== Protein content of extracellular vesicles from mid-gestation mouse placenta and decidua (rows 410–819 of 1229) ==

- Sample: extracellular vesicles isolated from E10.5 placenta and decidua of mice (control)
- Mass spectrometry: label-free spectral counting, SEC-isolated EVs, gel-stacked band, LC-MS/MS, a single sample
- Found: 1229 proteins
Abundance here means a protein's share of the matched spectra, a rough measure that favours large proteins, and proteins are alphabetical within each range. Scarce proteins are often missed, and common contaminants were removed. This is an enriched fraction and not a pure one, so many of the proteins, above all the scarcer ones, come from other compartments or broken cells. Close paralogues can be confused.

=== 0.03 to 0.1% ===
- Lactosylceramide 4-alpha-galactosyltransferase (A4galt)
- 4-aminobutyrate aminotransferase, mitochondrial (Abat)
- Acyl-coenzyme A thioesterase 8 (Acot8)
- Actin, alpha skeletal muscle (Acta1)
- Adenosine deaminase (Ada)
- A disintegrin and metalloproteinase with thrombospondin motifs 5 (Adamts5)
- Adhesion G protein-coupled receptor F5 (Adgrf5)
- Aldehyde dehydrogenase family 3 member B2 (Aldh3b2)
- AMP deaminase 3 (Ampd3)
- Anoctamin-1 (Ano1)
- Apolipoprotein A-I (Apoa1)
- Beta-2-glycoprotein 1 (Apoh)
- Rho GTPase-activating protein 1 (Arhgap1)
- ADP-ribosylation factor-like protein 8B (Arl8b)
- Actin-related protein 2/3 complex subunit 1B (Arpc1b)
- Actin-related protein 2/3 complex subunit 3 (Arpc3)
- Actin-related protein 2/3 complex subunit 4 (Arpc4)
- Splicing regulator ARVCF (Arvcf)
- Bifunctional purine biosynthesis protein ATIC (Atic)
- Endoplasmic reticulum transmembrane helix translocase (Atp13a1)
- Sodium/potassium-transporting ATPase subunit beta-1 (Atp1b1)
- ATP synthase peripheral stalk subunit b, mitochondrial (Atp5pb)
- ATP synthase peripheral stalk subunit d, mitochondrial (Atp5pd)
- V-type proton ATPase 116 kDa subunit a 1 (Atp6v0a1)
- Beta-1,3-galactosyltransferase 6 (B3galt6)
- BAG family molecular chaperone regulator 2 (Bag2)
- Barrier-to-autointegration factor (Banf1)
- Golgi-resident adenosine 3',5'-bisphosphate 3'-phosphatase (Bpnt2)
- Complement C1q subcomponent subunit A (C1qa)
- Soluble calcium-activated nucleotidase 1 (Cant1)
- Adenylyl cyclase-associated protein 1 (Cap1)
- Calpain-1 catalytic subunit (Capn1)
- Calpain-5 (Capn5)
- T-complex protein 1 subunit delta (Cct4)
- T-complex protein 1 subunit epsilon (Cct5)
- T-complex protein 1 subunit eta (Cct7)
- CD5 antigen-like (Cd5l)
- CD9 antigen (Cd9)
- Collagen alpha-1(XIV) chain (Col14a1)
- Procollagen galactosyltransferase 1 (Colgalt1)
- Coatomer subunit gamma-1 (Copg1)
- Protein disulfide isomerase Creld2 (Creld2)
- Cartilage-associated protein (Crtap)
- Alpha-crystallin B chain (Cryab)
- Citrate synthase, mitochondrial (Cs)
- Catenin beta-1 (Ctnnb1)
- Catenin delta-1 (Ctnnd1)
- Cathepsin J (Ctsj)
- Procathepsin L (Ctsl)
- Cullin-7 (Cul7)
- Cytochrome b5 (Cyb5a)
- ATP-dependent RNA helicase DDX3X (Ddx3x)
- DnaJ homolog subfamily C member 10 (Dnajc10)
- DNA (cytosine-5)-methyltransferase 1 (Dnmt1)
- Dipeptidase 1 (Dpep1)
- Dolichol-phosphate mannosyltransferase subunit 1 (Dpm1)
- Dipeptidyl peptidase 4 (Dpp4)
- Desmocollin-2 (Dsc2)
- ER degradation-enhancing alpha-mannosidase-like protein 3 (Edem3)
- 116 kDa U5 small nuclear ribonucleoprotein component (Eftud2)
- Epidermal growth factor receptor (Egfr)
- Peroxisomal bifunctional enzyme (Ehhadh)
- Eukaryotic initiation factor 4A-III (Eif4a3)
- Eukaryotic translation initiation factor 6 (Eif6)
- ER membrane protein complex subunit 2 (Emc2)
- Ectonucleoside triphosphate diphosphohydrolase 1 (Entpd1)
- Endoplasmic reticulum-Golgi intermediate compartment protein 1 (Ergic1)
- Endoplasmic reticulum-Golgi intermediate compartment protein 3 (Ergic3)
- Endothelial cell-selective adhesion molecule (Esam)
- Extended synaptotagmin-1 (Esyt1)
- Exocyst complex component 3-like protein 4 (Exoc3l4)
- Coagulation factor V (F5)
- Glycosaminoglycan xylosylkinase (Fam20b)
- Protein FAM3C (Fam3c)
- Peptidyl-prolyl cis-trans isomerase FKBP11 (Fkbp11)
- Peptidyl-prolyl cis-trans isomerase FKBP2 (Fkbp2)
- Peptidyl-prolyl cis-trans isomerase FKBP9 (Fkbp9)
- Ferritin heavy chain (Fth1)
- Alpha-(1,6)-fucosyltransferase (Fut8)
- Glucose-6-phosphate 1-dehydrogenase X (G6pdx)
- Polypeptide N-acetylgalactosaminyltransferase 11 (Galnt11)
- Glyceraldehyde-3-phosphate dehydrogenase (Gapdh)
- Guanine deaminase (Gda)
- Rab GDP dissociation inhibitor beta (Gdi2)
- N-acetyllactosaminide alpha-1,3-galactosyltransferase (Ggta1)
- Gap junction alpha-1 protein (Gja1)
- Glutamate dehydrogenase 1, mitochondrial (Glud1)
- Guanine nucleotide-binding protein subunit alpha-13 (Gna13)
- Guanine nucleotide-binding protein G(q) subunit alpha (Gnaq)
- Guanine nucleotide-binding protein G(s) subunit alpha isoforms XLas (Gnas)
- Golgi integral membrane protein 4 (Golim4)
- Golgi membrane protein 1 (Golm1)
- Vesicle transport protein GOT1B (Golt1b)
- Aspartate aminotransferase, mitochondrial (Got2)
- Glutathione peroxidase 3 (Gpx3)
- H-2 class I histocompatibility antigen, K-D alpha chain (H2-K1)
- Histone H2A type 1-B (H2ac4)
- Histone H2AX (H2ax)
- Hemoglobin subunit alpha (Hba)
- Hemoglobin subunit beta-1 (Hbb-b1)
- Haptoglobin (Hp)
- 11-beta-hydroxysteroid dehydrogenase 1 (Hsd11b1)
- Estradiol 17-beta-dehydrogenase 11 (Hsd17b11)
- Heat shock 70 kDa protein 13 (Hspa13)
- 10 kDa heat shock protein, mitochondrial (Hspe1)
- Serine protease HTRA3 (Htra3)
- Isocitrate dehydrogenase [NADP], mitochondrial (Idh2)
- Immunoglobulin heavy constant gamma 2B (Ighg2b)
- Interleukin-1 receptor type 2 (Il1r2)
- Importin-5 (Ipo5)
- Integrin alpha-3 (Itga3)
- Integrin beta-2 (Itgb2)
- Integrin beta-5 (Itgb5)
- 3-ketodihydrosphingosine reductase (Kdsr)
- Uncharacterized protein KIAA2013 (Kiaa2013)
- Keratin, type II cytoskeletal 7 (Krt7)
- Lysosome-associated membrane glycoprotein 1 (Lamp1)
- Lysosome-associated membrane glycoprotein 2 (Lamp2)
- Xylosyl- and glucuronyltransferase LARGE1 (Large1)
- Galectin-1 (Lgals1)
- Galectin-9 (Lgals9)
- Lysophosphatidylcholine acyltransferase 1 (Lpcat1)
- Alpha-2-macroglobulin receptor-associated protein (Lrpap1)
- Lymphocyte antigen 6C1 (Ly6c1)
- Cation-dependent mannose-6-phosphate receptor (M6pr)
- Mannan-binding lectin serine protease 1 (Masp1)
- NADP-dependent malic enzyme (Me1)
- Alpha-1,3-mannosyl-glycoprotein 2-beta-N-acetylglucosaminyltransferase (Mgat1)
- Alpha-1,6-mannosylglycoprotein 6-beta-N-acetylglucosaminyltransferase A (Mgat5)
- mRNA turnover protein 4 homolog (Mrto4)
- Nicotinamide phosphoribosyltransferase (Nampt)
- F-box only protein 50 (Nccrp1)
- Nucleolin (Ncl)
- E3 ubiquitin-protein ligase NEDD4 (Nedd4)
- Nucleoside diphosphate kinase A (Nme1)
- NPC intracellular cholesterol transporter 1 (Npc1)
- NPC intracellular cholesterol transporter 2 (Npc2)
- Sterol-4-alpha-carboxylate 3-dehydrogenase, decarboxylating (Nsdhl)
- 2-oxoglutarate dehydrogenase complex component E1 (Ogdh)
- Prolyl 3-hydroxylase 1 (P3h1)
- Pyruvate carboxylase, mitochondrial (Pc)
- Programmed cell death protein 6 (Pdcd6)
- Platelet-derived growth factor receptor alpha (Pdgfra)
- Peroxisomal targeting signal 1 receptor (Pex5)
- Profilin-1 (Pfn1)
- 6-phosphogluconate dehydrogenase, decarboxylating (Pgd)
- Phosphoglycerate kinase 1 (Pgk1)
- Membrane-associated progesterone receptor component 2 (Pgrmc2)
- Prohibitin 1 (Phb1)
- Prohibitin-2 (Phb2)
- Presequence protease, mitochondrial (Pitrm1)
- Cytosolic phospholipase A2 (Pla2g4a)
- Procollagen-lysine,2-oxoglutarate 5-dioxygenase 2 (Plod2)
- Multifunctional procollagen lysine hydroxylase and glycosyltransferase LH3 (Plod3)
- Plexin-A1 (Plxna1)
- Plexin-B2 (Plxnb2)
- DNA-directed RNA polymerase II subunit RPB1 (Polr2a)
- Periostin (Postn)
- Peptidyl-prolyl cis-trans isomerase A (Ppia)
- Peroxiredoxin-2 (Prdx2)
- Peroxiredoxin-6 (Prdx6)
- Guanine nucleotide-exchange factor SEC12 (Preb)
- Perforin-1 (Prf1)
- Prolactin-3B1 (Prl3b1)
- Endothelial protein C receptor (Procr)
- Prominin-2 (Prom2)
- Peroxiredoxin-like 2A (Prxl2a)
- Proteasome subunit alpha type-3 (Psma3)
- Proteasome subunit alpha type-5 (Psma5)
- Proteasome subunit beta type-6 (Psmb6)
- Proteasome subunit beta type-7 (Psmb7)
- 26S proteasome non-ATPase regulatory subunit 1 (Psmd1)
- 26S proteasome non-ATPase regulatory subunit 12 (Psmd12)
- 26S proteasome non-ATPase regulatory subunit 3 (Psmd3)
- 26S proteasome non-ATPase regulatory subunit 6 (Psmd6)
- Prostaglandin F2 receptor negative regulator (Ptgfrn)
- Pumilio homolog 3 (Pum3)
- Ras-related protein Rab-10 (Rab10)
- Ras-related protein Rab-7a (Rab7a)
- Small ribosomal subunit protein RACK1 (Rack1)
- Ras-related protein Ral-A (Rala)
- Ras-related protein Rap-1b (Rap1b)
- Retinol dehydrogenase 11 (Rdh11)
- Rho-related GTP-binding protein RhoC (Rhoc)
- Beta-citrylglutamate synthase B (Rimklb)
- Large ribosomal subunit protein eL31 (Rpl31)
- Large ribosomal subunit protein eL36 (Rpl36)
- Large ribosomal subunit protein uL30-like 1 (Rpl7l1)
- Large ribosomal subunit protein uL6 (Rpl9)
- Small ribosomal subunit protein uS9 (Rps16)
- Small ribosomal subunit protein eS17 (Rps17)
- Small ribosomal subunit protein uS10 (Rps20)
- Small ribosomal subunit protein uS7 (Rps5)
- Small ribosomal subunit protein eS8 (Rps8)
- Small ribosomal subunit protein uS2 (Rpsa)
- Ribosomal L1 domain-containing protein 1 (Rsl1d1)
- Protein S100-A10 (S100a10)
- Protein S100-A11 (S100a11)
- Sterol carrier protein 2 (Scp2)
- Syntenin-1 (Sdcbp)
- Succinate dehydrogenase [ubiquinone] flavoprotein subunit, mitochondrial (Sdha)
- Signal peptidase complex catalytic subunit SEC11A (Sec11a)
- Septin-2 (Septin2)
- Alpha-1-antitrypsin 1-1 (Serpina1a)
- Plasma protease C1 inhibitor (Serping1)
- Splicing factor 3B subunit 1 (Sf3b1)
- SID1 transmembrane family member 2 (Sidt2)
- Solute carrier family 12 member 4 (Slc12a4)
- Monocarboxylate transporter 1 (Slc16a1)
- Electrogenic aspartate/glutamate antiporter SLC25A12, mitochondrial (Slc25a12)
- Solute carrier family 25 member 3 (Slc25a3)
- Equilibrative nucleoside transporter 1 (Slc29a1)
- Solute carrier family 38 member 10 (Slc38a10)
- Choline transporter-like protein 1 (Slc44a1)
- Band 3 anion transport protein (Slc4a1)
- Small nuclear ribonucleoprotein Sm D1 (Snrpd1)
- Signal recognition particle receptor subunit beta (Srprb)
- Translocon-associated protein subunit alpha (Ssr1)
- Stabilin-1 (Stab1)
- Stomatin (Stom)
- Dolichyl-diphosphooligosaccharide--protein glycosyltransferase subunit STT3B (Stt3b)
- Sulfite oxidase, mitochondrial (Suox)
- Tapasin (Tapbp)
- Very-long-chain enoyl-CoA reductase (Tecr)
- Thy-1 membrane glycoprotein (Thy1)
- Transmembrane 9 superfamily member 1 (Tm9sf1)
- Transmembrane emp24 domain-containing protein 2 (Tmed2)
- Transmembrane emp24 domain-containing protein 3 (Tmed3)
- Transmembrane emp24 domain-containing protein 4 (Tmed4)
- Transmembrane emp24 domain-containing protein 5 (Tmed5)
- Transmembrane protein 33 (Tmem33)
- Protein O-mannosyl-transferase TMTC3 (Tmtc3)
- Thioredoxin-related transmembrane protein 1 (Tmx1)
- Thioredoxin-related transmembrane protein 2 (Tmx2)
- DNA topoisomerase 1 (Top1)
- Torsin-1A-interacting protein 1 (Tor1aip1)
- Torsin-1A-interacting protein 2 (Tor1aip2)
- Tropomyosin alpha-3 chain (Tpm3)
- UTP--glucose-1-phosphate uridylyltransferase (Ugp2)
- Cytochrome b-c1 complex subunit 1, mitochondrial (Uqcrc1)
- U3 small nucleolar RNA-associated protein 18 homolog (Utp18)
- Synaptic vesicle membrane protein VAT-1 homolog (Vat1)
- Very low-density lipoprotein receptor (Vldlr)
- Vacuolar protein sorting-associated protein 35 (Vps35)
- WD repeat-containing protein 74 (Wdr74)
- Tyrosine--tRNA ligase, cytoplasmic (Yars1)
- 14-3-3 protein epsilon (Ywhae)
- 14-3-3 protein gamma (Ywhag)
- CAAX prenyl protease 1 homolog (Zmpste24)

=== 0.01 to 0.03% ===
- ATP-dependent translocase ABCB1 (Abcb1a)
- ATP-binding cassette sub-family C member 5 (Abcc5)
- Acetyl-CoA acetyltransferase, mitochondrial (Acat1)
- Angiotensin-converting enzyme (Ace)
- Long-chain-fatty-acid--CoA ligase 1 (Acsl1)
- Actin-related protein 10 (Actr10)
- Adhesion G protein-coupled receptor G3 (Adgrg3)
- Adhesion G protein-coupled receptor L2 (Adgrl2)
- 1-acyl-sn-glycerol-3-phosphate acyltransferase gamma (Agpat3)
- Adenylate kinase 2, mitochondrial (Ak2)
- Alpha-1,3/1,6-mannosyltransferase ALG2 (Alg2)
- AP-2 complex subunit alpha-1 (Ap2a1)
- ADP-ribosylation factor 1 (Arf1)
- ADP-ribosylation factor-like protein 6-interacting protein 1 (Arl6ip1)
- Actin-related protein 2/3 complex subunit 5 (Arpc5)
- ATP synthase F(1) complex subunit gamma, mitochondrial (Atp5f1c)
- ATP synthase peripheral stalk subunit OSCP, mitochondrial (Atp5po)
- V-type proton ATPase subunit E 1 (Atp6v1e1)
- V-type proton ATPase subunit H (Atp6v1h)
- Phospholipid-transporting ATPase IA (Atp8a1)
- UDP-GalNAc:beta-1,3-N-acetylgalactosaminyltransferase 1 (B3galnt1)
- Galactosylgalactosylxylosylprotein 3-beta-glucuronosyltransferase 3 (B3gat3)
- Beta-1,4 N-acetylgalactosaminyltransferase 2 (B4galnt2)
- Glycoprotein-N-acetylgalactosamine 3-beta-galactosyltransferase 1 (C1galt1)
- Complement C1q subcomponent subunit B (C1qb)
- Complement C1q subcomponent subunit C (C1qc)
- Calcium/calmodulin-dependent protein kinase type II subunit delta (Camk2d)
- F-actin-capping protein subunit alpha-1 (Capza1)
- CD82 antigen (Cd82)
- Ceramide synthase 2 (Cers2)
- Ceramide synthase 5 (Cers5)
- Cofilin-1 (Cfl1)
- Carbohydrate sulfotransferase 12 (Chst12)
- CDGSH iron-sulfur domain-containing protein 2 (Cisd2)
- Creatine kinase B-type (Ckb)
- Chloride intracellular channel protein 4 (Clic4)
- Putative lipid scramblase CLPTM1 (Clptm1)
- Clathrin light chain B (Cltb)
- Cytosolic non-specific dipeptidase (Cndp2)
- Cytochrome c oxidase subunit 5A, mitochondrial (Cox5a)
- Carboxypeptidase M (Cpm)
- Complement component receptor 1-like protein (Cr1l)
- Macrophage colony-stimulating factor 1 receptor (Csf1r)
- Cytochrome c, somatic (Cycs)
- Acyl-CoA-binding protein (Dbi)
- 7-dehydrocholesterol reductase (Dhcr7)
- Dehydrogenase/reductase SDR family member 7B (Dhrs7b)
- H/ACA ribonucleoprotein complex subunit DKC1 (Dkc1)
- Dihydrolipoyl dehydrogenase, mitochondrial (Dld)
- Dedicator of cytokinesis protein 5 (Dock5)
- Dipeptidyl peptidase 3 (Dpp3)
- Dihydropyrimidinase-related protein 2 (Dpysl2)
- Enoyl-CoA delta isomerase 2 (Eci2)
- Eukaryotic translation initiation factor 3 subunit A (Eif3a)
- Eukaryotic translation initiation factor 3 subunit E (Eif3e)
- Eukaryotic translation initiation factor 3 subunit L (Eif3l)
- Embigin (Emb)
- Endoplasmic reticulum membrane protein complex subunit 7 (Emc7)
- Epithelial cell adhesion molecule (Epcam)
- Endoplasmic reticulum-Golgi intermediate compartment protein 2 (Ergic2)
- Erlin-1 (Erlin1)
- Endoplasmic reticulum metallopeptidase 1 (Ermp1)
- Extended synaptotagmin-2 (Esyt2)
- Junctional adhesion molecule A (F11r)
- Prothrombin (F2)
- Acyl-CoA 6-desaturase (Fads2)
- FAS-associated factor 2 (Faf2)
- Glycerophosphoinositol inositolphosphodiesterase GDPD2 (Gdpd2)
- Aspartate aminotransferase, cytoplasmic (Got1)
- Glucoside xylosyltransferase 1 (Gxylt1)
- Granzyme D (Gzmd)
- Histone H2A.Z (H2az1)
- GDH/6PGL endoplasmic bifunctional protein (H6pd)
- Hexokinase-2 (Hk2)
- Heparan sulfate 2-O-sulfotransferase 1 (Hs2st1)
- 3-hydroxyacyl-CoA dehydrogenase type-2 (Hsd17b10)
- 3-keto-steroid reductase/17-beta-hydroxysteroid dehydrogenase 7 (Hsd17b7)
- Isoleucine--tRNA ligase, cytoplasmic (Iars1)
- Immunoglobulin superfamily member 8 (Igsf8)
- Interleukin-6 receptor subunit beta (Il6st)
- Inverted formin-2 (Inf2)
- Junctional adhesion molecule C (Jam3)
- Dyslexia-associated protein KIAA0319-like protein (Kiaa0319l)
- Mast/stem cell growth factor receptor Kit (Kit)
- L-lactate dehydrogenase B chain (Ldhb)
- Lysophospholipid acyltransferase 5 (Lpcat3)
- Leucine-rich repeat-containing protein 59 (Lrrc59)
- Lymphocyte antigen 6A-2/6E-1 (Ly6a)
- Dolichyl-diphosphooligosaccharide--protein glycosyltransferase subunit MAGT1 (Magt1)
- Protein MAK16 homolog (Mak16)
- Alpha-mannosidase 2x (Man2a2)
- Lysosomal alpha-mannosidase (Man2b1)
- Malate dehydrogenase, cytoplasmic (Mdh1)
- Mesoderm-specific transcript protein (Mest)
- Alpha-1,3-mannosyl-glycoprotein 4-beta-N-acetylglucosaminyltransferase B (Mgat4b)
- Multiple inositol polyphosphate phosphatase 1 (Minpp1)
- Mas-related G-protein coupled receptor member G (Mrgprg)
- Cytochrome c oxidase subunit 2 (Mtco2)
- Bifunctional heparan sulfate N-deacetylase/N-sulfotransferase 1 (Ndst1)
- NADH dehydrogenase [ubiquinone] 1 alpha subcomplex subunit 9, mitochondrial (Ndufa9)
- NADH-ubiquinone oxidoreductase 75 kDa subunit, mitochondrial (Ndufs1)
- Neutrophilic granule protein (Ngp)
- Protein Niban 1 (Niban1)
- Puromycin-sensitive aminopeptidase (Npepps)
- Nucleophosmin (Npm1)
- 5'-nucleotidase (Nt5e)
- Ornithine aminotransferase, mitochondrial (Oat)
- Proliferation-associated protein 2G4 (Pa2g4)
- Pre-B-cell leukemia transcription factor-interacting protein 1 (Pbxip1)
- Prenylcysteine oxidase 1-like (Pcyox1l)
- Phosphoglycerate mutase 1 (Pgam1)
- GDP-fucose protein O-fucosyltransferase 2 (Pofut2)
- Protein O-linked-mannose beta-1,2-N-acetylglucosaminyltransferase 1 (Pomgnt1)
- Peptidyl-prolyl cis-trans isomerase C (Ppic)
- Serine/threonine-protein phosphatase PP1-alpha catalytic subunit (Ppp1ca)
- Thioredoxin-dependent peroxide reductase, mitochondrial (Prdx3)
- Prolactin-4A1 (Prl4a1)
- Prolactin-7D1 (Prl7d1)
- Proteasome subunit beta type-3 (Psmb3)
- 26S proteasome regulatory subunit 6A (Psmc3)
- 26S proteasome non-ATPase regulatory subunit 4 (Psmd4)
- Inactive tyrosine-protein kinase 7 (Ptk7)
- Transcriptional activator protein Pur-alpha (Pura)
- Ras-related protein Rab-1A (Rab1a)
- Ribosome production factor 2 homolog (Rpf2)
- Large ribosomal subunit protein uL16-like (Rpl10l)
- Large ribosomal subunit protein uL5 (Rpl11)
- Small ribosomal subunit protein uS17 (Rps11)
- Ribosomal RNA processing protein 1 homolog A (Rrp1)
- Reticulon-3 (Rtn3)
- Saccharopine dehydrogenase-like oxidoreductase (Sccpdh)
- Protein transport protein Sec61 subunit alpha isoform 2 (Sec61a2)
- Septin-7 (Septin7)
- Protein Z-dependent protease inhibitor (Serpina10)
- Protein SET (Set)
- Solute carrier family 12 member 7 (Slc12a7)
- ADP/ATP translocase 2 (Slc25a5)
- Solute carrier family 2, facilitated glucose transporter member 1 (Slc2a1)
- Sodium-dependent noradrenaline transporter (Slc6a2)
- Solute carrier organic anion transporter family member 2A1 (Slco2a1)
- Sphingomyelin phosphodiesterase 2 (Smpd2)
- Signal recognition particle receptor subunit alpha (Srpra)
- Stromal interaction molecule 1 (Stim1)
- Syntaxin-binding protein 2 (Stxbp2)
- Syntaxin-binding protein 3 (Stxbp3)
- Transaldolase (Taldo1)
- Testis-expressed protein 264 homolog (Tex264)
- Transcription factor AP-2 gamma (Tfap2c)
- Thrombomodulin (Thbd)
- Putative divalent cation/proton antiporter TMEM165 (Tmem165)
- Protein disulfide-isomerase TMX3 (Tmx3)
- Torsin-1B (Tor1b)
- tRNA (adenine(58)-N(1))-methyltransferase non-catalytic subunit TRM6 (Trmt6)
- Tetraspanin-14 (Tspan14)
- Tetraspanin-8 (Tspan8)
- Transthyretin (Ttr)
- Thioredoxin domain-containing protein 12 (Txndc12)
- Thioredoxin reductase 1, cytoplasmic (Txnrd1)
- Non-selective voltage-gated ion channel VDAC3 (Vdac3)
- WD repeat-containing protein 43 (Wdr43)
- Wolframin (Wfs1)